Homo sapiens CCNC Cyclin-C [P24863]

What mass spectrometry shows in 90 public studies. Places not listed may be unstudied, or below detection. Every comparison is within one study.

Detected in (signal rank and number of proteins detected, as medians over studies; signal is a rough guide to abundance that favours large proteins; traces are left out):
EBC-1 cells [#1400 of 7100 (1 study)]
PSN1 cells [#3000 of 8900 (1 study)]
IMR-90 cells [#2800 of 7500 (1 study)]
HEK293 Flp-In cells [#3300 of 8400 (1 study)]
Flp-In 293 cells [#3300 of 7700 (1 study)]
Merkel cell carcinoma xenograft tumor (Homo sapiens with Mus musculus) [#4300 of 11000 (1 study)]
kidney tubular epithelial cells [#4000 of 9200 (1 study)]
MIA PaCa-2 cells [#3900 of 8600 (1 study)]
SW1463 cells [#4100 of 8600 (1 study)]
HCT-15 cells [#3300 of 5400 (1 study)]
U2OS cells [#4300 of 9300 (2 studies)]
Huh7 cells [#3900 of 7200 (1 study)]
THP-1 cells [#3700 of 6000 (1 study)]
PANC-1 cells [#4500 of 8500 (2 studies, 4100 to 4800)]
lymphoma cell lines [#4700 of 9100 (1 study)]
22Rv1 cells [#4300 of 7000 (2 studies, 4000 to 4500)]
SW620 cells [#4300 of 7200 (2 studies, 3300 to 5400)]
HEK293T cells [#4600 of 8300 (6 studies, 2900 to 5500)]
fibroblasts [#4500 of 7600 (1 study)]
Jurkat cells [#4500 of 7500 (3 studies, 2800 to 6000)]
K562 cells [#4600 of 7700 (3 studies, 3800 to 4800)]
2-cell embryo [#4200 of 6100 (1 study)]
BE(2)-C cells [#4600 of 7400 (1 study)]
A549 cells (Homo sapiens with Influenza A virus) [#5000 of 8800 (2 studies, 4600 to 5500)]
HMC3 cells [#4900 of 8200 (1 study)]
HEK293 cells [#4900 of 8200 (6 studies, 4200 to 5900)]
T-REx-293 cells [#5200 of 8900 (1 study)]
CD4+ T cells [#4800 of 7700 (1 study)]
A375 cells [#4800 of 7500 (2 studies, 4100 to 5500)]
SW480 cells [#5100 of 8500 (3 studies, 4000 to 5900)]
melanoma cells [#4800 of 7400 (1 study)]
iPSC-derived midbrain progenitor cells [#4600 of 6700 (1 study)]
MV4-11 cells [#4800 of 7400 (1 study)]
Calu-3 cells [#4800 of 7400 (2 studies, 4500 to 5100)]
trophectoderm-like cells [#5300 of 8600 (1 study)]
MCF-7 cells [#5100 of 8100 (4 studies, 4300 to 5700)]
HMy2.C1R cells [#5000 of 7700 (1 study)]
A549 cells [#5500 of 9400 (2 studies, 5000 to 6100)]
HCT116 cells [#5200 of 8300 (7 studies, 3400 to 7400)]
fibroblasts (Homo sapiens with Human betaherpesvirus 5) [#4800 of 6900 (1 study)]
T-ALL cells [#5000 of 7500 (1 study)]
SK-N-BE(2) cells [#5000 of 7600 (1 study)]
HT-29 cells [#5700 of 9400 (2 studies, 5200 to 6200)]
Caco-2 cells (Homo sapiens with Severe acute respiratory syndrome coronavirus 2) [#5100 of 7400 (1 study)]
Caco-2 cells [#5100 of 7400 (1 study)]
MM.1S cells [#5500 of 8300 (1 study)]
induced pluripotent stem cells [#5500 of 8100 (3 studies, 5200 to 6600)]
LS1034 cells [#5400 of 7900 (1 study)]
embryonic stem cells [#5500 of 8100 (2 studies, 5000 to 6100)]
SH-SY5Y cells [#5900 of 8900 (4 studies, 5200 to 6100)]
MDA-MB-231 cells [#6100 of 9500 (2 studies, 5700 to 6500)]
HAP1 cells [#5800 of 8600 (3 studies, 3300 to 6500)]
DLD-1 cells [#6100 of 9300 (2 studies, 6000 to 6100)]
PC-3 cells [#6100 of 9000 (1 study)]
embryoid bodies [#6200 of 8900 (1 study)]
MDA-MB-468 cells [#6900 of 11000 (1 study)]
NCI-H660 cells [#6400 of 9500 (1 study)]

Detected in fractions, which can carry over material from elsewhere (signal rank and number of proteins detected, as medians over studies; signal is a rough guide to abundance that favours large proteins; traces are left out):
IMR-90 cells, insoluble fraction [#1800 of 7300 (1 study)]

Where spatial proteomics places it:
nucleus [U2OS cells, NCI-H1975 cells, NCI-H2009 cells, Flp-In 293 cells]
high-density nucleosol, including ribosome [MCF7 cells, U251 cells]

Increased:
human HFFF-TERT fibroblasts; MG132 (from 2 h after infection) vs no MG132, in vaccinia virus infection at 12 h: 1.4x (n=3)
human induced pluripotent stem cells 201B7 vs human dermal fibroblasts HDF1388 in culture; iPSC 201B7 vs parental dermal fibroblasts: 1.5x (n=3)

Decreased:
human HEK293 cells; BI03058451 (1 µM, 24 h) vs DMSO: 1.3x (n=3)
human HEK293 cells; cycloheximide (100 µg/ml, 24 h) vs DMSO: 1.4x (n=3)
NP-40-soluble fraction of human IMR90 lung fibroblasts; replicative senescent vs proliferative, both ATP-supplemented: 1.7x (n=4)
proliferative early-passage human IMR90 lung fibroblasts; DMAG-17 (3 days) vs untreated: 1.8x (n=3)
proliferative early-passage human IMR90 lung fibroblasts; serum starvation (0.01% FBS, 1 day) vs complete medium: 1.7x (n=3)
human iPSC-derived cells carrying doxycycline-inducible NGN2, cultured feeder-free; day 7 of neuronal induction vs undifferentiated iPSCs: 1.8x (n=3)
human iPSC-derived cells carrying doxycycline-inducible NGN2, cultured feeder-free; day 14 of neuronal induction vs undifferentiated iPSCs: 1.6x (n=3)
human iPSC-derived endothelial cells vs human induced pluripotent stem cells; iPSC-derived endothelial cells (day 21) vs undifferentiated iPSCs: 3.6x (n=3)
human MDA-MB-231 breast cancer cells; palbociclib (7 days) vs DMSO, in serum-containing medium: 1.4x (n=2)
human MDA-MB-231 breast cancer cells; palbociclib (7 days) vs DMSO, serum-free medium for the last 24 h: 1.5x (n=3)
human MOLM-14 acute myeloid leukemia cells; crenolanib plus HPI-1 combination vs DMSO control: 1.4x (n=3)
human SH-SY5Y neuroblastoma cells; differentiation for 10 days vs undifferentiated, wild type: 2.1x (n=3)
human SK-MEL-2 melanoma cells; CDS2 knockout vs control sgRNA: 1.6x (n=4)
human SUM159 breast cancer cells; MZ1-resistant vs parental: quantified only in parental (n=4)

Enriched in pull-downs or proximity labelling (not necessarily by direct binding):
anti-HA pull-downs from human cultured cells arrested in mitosis with nocodazole and treated with BI-2536; PLK1-3HA pull-down vs control pull-down: 4.7x (n=6)
streptavidin pull-downs from human HCT116 cells; base-edited endogenous p53-BirA* fusion vs uncut T2A-BirA* cells (no guide RNA): 3.3x (n=3)

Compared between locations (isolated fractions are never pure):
Homo sapiens foreskin fibroblasts; nuclear vs cytoplasmic fraction, mock-infected: quantified only in Nucleus mock (n=3)
Homo sapiens HEK293F cells; nuclear fraction vs cytoplasmic fraction: quantified only in nucleus input (n=4)